**CAR 16:0 (entries 1 to 186 of 373)**

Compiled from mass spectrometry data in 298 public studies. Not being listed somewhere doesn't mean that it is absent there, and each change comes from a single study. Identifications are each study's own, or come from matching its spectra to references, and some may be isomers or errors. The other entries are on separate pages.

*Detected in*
- blood plasma (Homo sapiens); 47 studies
- blood serum (Homo sapiens); 23 studies
- liver (Mus musculus); 22 studies
- blood serum (Mus musculus); 21 studies
- blood plasma (Mus musculus); 19 studies
- heart (Mus musculus); 10 studies
- feces (Homo sapiens); 9 studies
- brain (Mus musculus); 9 studies
- blood plasma (Rattus norvegicus); 7 studies
- feces (Mus musculus); 6 studies
- cecal contents (Mus musculus); 6 studies
- kidney (Mus musculus); 5 studies
- skeletal muscle (Mus musculus); 5 studies
- lung (Mus musculus); 5 studies
- bone marrow-derived macrophages (Mus musculus); 4 studies
- blood serum (Rattus norvegicus); 4 studies
- liver (Rattus norvegicus); 4 studies
- blood (Homo sapiens); 3 studies
- left ventricle (Homo sapiens); 3 studies
- bone marrow (Mus musculus); 3 studies
- CD8 T cells (Mus musculus); 3 studies
- soleus muscle (Mus musculus); 3 studies
- cerebral cortex (Mus musculus); 3 studies
- feces (microbial community with Homo sapiens); 3 studies
- skeletal muscle (Bos taurus); 2 studies
- larva (Danio rerio); 2 studies
- head (Drosophila melanogaster); 2 studies
- breast cancer cell lines (Homo sapiens); 2 studies
- kidney cancer cell lines (Homo sapiens); 2 studies
- liver cancer cell lines (Homo sapiens); 2 studies
- prostate cancer cell lines (Homo sapiens); 2 studies
- subcutaneous adipose tissue (Homo sapiens); 2 studies
- visceral adipose tissue (Homo sapiens); 2 studies
- urine (Homo sapiens); 2 studies
- skeletal muscle (Homo sapiens); 2 studies
- liver (Homo sapiens); 2 studies
- cerebrospinal fluid (Homo sapiens); 2 studies
- U2OS cells (Homo sapiens); 2 studies
- A375 cells (Homo sapiens); 2 studies
- red blood cells (Homo sapiens); 2 studies
- ear skin (Mus musculus); 2 studies
- small intestine (Mus musculus); 2 studies
- hypothalamus (Mus musculus); 2 studies
- small intestine contents (Mus musculus); 2 studies
- hippocampus (Mus musculus); 2 studies
- heart ventricle (Mus musculus); 2 studies
- CD4+ T cells (Mus musculus); 2 studies
- right ventricle (Ovis aries); 2 studies
- hippocampus (Rattus norvegicus); 2 studies
- right ventricle (Rattus norvegicus); 2 studies
- eggs (Aedes albopictus); 1 study
- blood serum (Bos taurus); 1 study
- whole animal (Caenorhabditis elegans); 1 study
- duodenum (Canis lupus familiaris); 1 study
- ileum (Canis lupus familiaris); 1 study
- MDCK cells (Canis lupus familiaris); 1 study
- blood plasma (Canis lupus familiaris); 1 study
- skeletal muscle (Danio rerio); 1 study
- embryo (Danio rerio); 1 study
- autonomic ganglia cancer cell lines (Homo sapiens); 1 study
- biliary tract cancer cell lines (Homo sapiens); 1 study
- bone cancer cell lines (Homo sapiens); 1 study
- central nervous system cancer cell lines (Homo sapiens); 1 study
- endometrium cancer cell lines (Homo sapiens); 1 study
- haematopoietic and lymphoid cancer cell lines (Homo sapiens); 1 study
- large intestine cancer cell lines (Homo sapiens); 1 study
- lung cancer cell lines (Homo sapiens); 1 study
- esophagus cancer cell lines (Homo sapiens); 1 study
- ovary cancer cell lines (Homo sapiens); 1 study
- pancreas cancer cell lines (Homo sapiens); 1 study
- pleura cancer cell lines (Homo sapiens); 1 study
- skin cancer cell lines (Homo sapiens); 1 study
- soft tissue cancer cell lines (Homo sapiens); 1 study
- stomach cancer cell lines (Homo sapiens); 1 study
- upper aerodigestive tract cancer cell lines (Homo sapiens); 1 study
- urinary tract cancer cells (Homo sapiens); 1 study
- HEK293 cells (Homo sapiens); 1 study
- SKOV3IP1 cells (Homo sapiens); 1 study
- glioma neurospheres (Homo sapiens); 1 study
- bronchoalveolar lavage fluid (Homo sapiens); 1 study
- keratinocytes (Homo sapiens); 1 study
- melanoma cells (Homo sapiens); 1 study
- GSC 8-11 cells (Homo sapiens); 1 study
- muscle (Homo sapiens); 1 study
- AML cell lines (Homo sapiens); 1 study
- B-cell ALL cell lines (Homo sapiens); 1 study
- B-cell lymphoma cell lines (Homo sapiens); 1 study
- CML cell lines (Homo sapiens); 1 study
- Ewing sarcoma cell lines (Homo sapiens); 1 study
- T-cell ALL cell lines (Homo sapiens); 1 study
- T-cell lymphoma cell lines (Homo sapiens); 1 study
- bile duct cancer cell lines (Homo sapiens); 1 study
- chondrosarcoma cell lines (Homo sapiens); 1 study
- colorectal cancer cell lines (Homo sapiens); 1 study
- endometrial cancer cell lines (Homo sapiens); 1 study
- esophageal cancer cell lines (Homo sapiens); 1 study
- giant cell tumor cells (Homo sapiens); 1 study
- glioma cells (Homo sapiens); 1 study
- other leukemia cell lines (Homo sapiens); 1 study
- NSCLC cell lines (Homo sapiens); 1 study
- small cell lung cancer cells (Homo sapiens); 1 study
- diffuse large B-cell lymphoma cell lines (Homo sapiens); 1 study
- Hodgkin lymphoma cell lines (Homo sapiens); 1 study
- medulloblastoma cell lines (Homo sapiens); 1 study
- melanoma cell lines (Homo sapiens); 1 study
- mesothelioma cell lines (Homo sapiens); 1 study
- multiple myeloma cells (Homo sapiens); 1 study
- neuroblastoma cell lines (Homo sapiens); 1 study
- osteosarcoma cell lines (Homo sapiens); 1 study
- ovarian cancer cell lines (Homo sapiens); 1 study
- pancreatic cancer cell lines (Homo sapiens); 1 study
- skin fibroblasts (Homo sapiens); 1 study
- K562 cells (Homo sapiens); 1 study
- blood serum (Homo sapiens with Plasmodium falciparum); 1 study
- dedifferentiated liposarcoma cells (Homo sapiens); 1 study
- fibroblasts (Homo sapiens); 1 study
- platelets (Homo sapiens); 1 study
- breast milk (Homo sapiens); 1 study
- jejunum lumen (Homo sapiens); 1 study
- melanoma xenograft tumor (Homo sapiens with Mus musculus); 1 study
- 22Rv1 cells (Homo sapiens); 1 study
- induced pluripotent stem cells (Homo sapiens); 1 study
- pluripotent stem cells (Homo sapiens); 1 study
- definitive endoderm (Homo sapiens); 1 study
- anterior foregut endoderm (Homo sapiens); 1 study
- lung progenitor cells (Homo sapiens); 1 study
- HCT116 cells (Homo sapiens); 1 study
- xenograft tumor (Homo sapiens with Mus musculus); 1 study
- HOG cells (Homo sapiens); 1 study
- bone (Homo sapiens); 1 study
- intestinal lumen (Homo sapiens); 1 study
- stool (Homo sapiens); 1 study
- superior frontal grey matter (Homo sapiens); 1 study
- superior frontal white matter (Homo sapiens); 1 study
- superior parietal grey matter (Homo sapiens); 1 study
- superior parietal white matter (Homo sapiens); 1 study
- thyroid (Homo sapiens); 1 study
- fallopian tube epithelial cells (Homo sapiens); 1 study
- ovarian cancer cells (Homo sapiens); 1 study
- hippocampus (Homo sapiens); 1 study
- HCT116 spheroids (Homo sapiens); 1 study
- HT-29 spheroids (Homo sapiens); 1 study
- BT-474 cells (Homo sapiens); 1 study
- CAL-120 cells (Homo sapiens); 1 study
- Hs 578T cells (Homo sapiens); 1 study
- MCF7 cells (Homo sapiens); 1 study
- MDA-MB-231 cells (Homo sapiens); 1 study
- lung tumor (Homo sapiens); 1 study
- MIA PaCa-2 cells (Homo sapiens); 1 study
- iPSC-derived microglia (Homo sapiens); 1 study
- A375-VR cells (Homo sapiens); 1 study
- temporal cortex (Brodmann area 38) (Homo sapiens); 1 study
- A549 cells (Homo sapiens); 1 study
- H1299 cells (Homo sapiens); 1 study
- dorsolateral prefrontal cortex (Homo sapiens); 1 study
- clear cell renal cell carcinoma (Homo sapiens); 1 study
- kidney (Homo sapiens); 1 study
- lymphoblastoid cell lines (Homo sapiens); 1 study
- MDS-L cells (Homo sapiens); 1 study
- brain (Mesocricetus auratus); 1 study
- juvenile whole animal (Metacarcinus magister); 1 study
- C2C12 cells (Mus musculus); 1 study
- adrenal gland (Mus musculus); 1 study
- brown adipose tissue (Mus musculus); 1 study
- eye (Mus musculus); 1 study
- testis (Mus musculus); 1 study
- white adipose tissue (Mus musculus); 1 study
- proximal small intestine (Mus musculus); 1 study
- distal small intestine (Mus musculus); 1 study
- hindbrain (Mus musculus); 1 study
- gastric antrum (Mus musculus); 1 study
- gastric corpus (Mus musculus); 1 study
- quadriceps muscle (Mus musculus); 1 study
- nucleus accumbens (Mus musculus); 1 study
- cecal contents (Mus musculus with Clostridioides difficile); 1 study
- epididymal adipose tissue (Mus musculus); 1 study
- soft tissue sarcoma (Mus musculus); 1 study
- blood plasma (Mus musculus with Plasmodium chabaudi); 1 study
- cerebellum (Mus musculus); 1 study
- medulla (Mus musculus); 1 study
- midbrain (Mus musculus); 1 study
- olfactory bulb (Mus musculus); 1 study
- pons (Mus musculus); 1 study
- thalamus (Mus musculus); 1 study
- basal ganglia (Mus musculus); 1 study
- red blood cells (Mus musculus); 1 study